Title: Bacillus subtilis tseB (Probable cell wall elongation regulator TseB)

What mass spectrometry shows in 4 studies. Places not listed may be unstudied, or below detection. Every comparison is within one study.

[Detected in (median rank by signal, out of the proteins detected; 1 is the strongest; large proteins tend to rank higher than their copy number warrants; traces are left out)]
cultured cells	rank 1100 of 1800 (3 studies, 1100 to 1400)
pellicle biofilm	rank 1600 of 2500 (1 study)

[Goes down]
3% ethanol (60 min) vs untreated — Bacillus subtilis PY79 wild-type cells — 2.1× (n=3)
3% ethanol (60 min) vs untreated, in stressosome deletion strain — Bacillus subtilis PY79 cells with clean deletion of rsbRA-rsbS and all other stressosome components — 3.6× (n=3)
3% ethanol (60 min) vs untreated, in rsbRA/rsbS stop-codon strain — Bacillus subtilis PY79 cells with stop codons in rsbRA and rsbS and deletion of other stressosome components — 3.9× (n=3)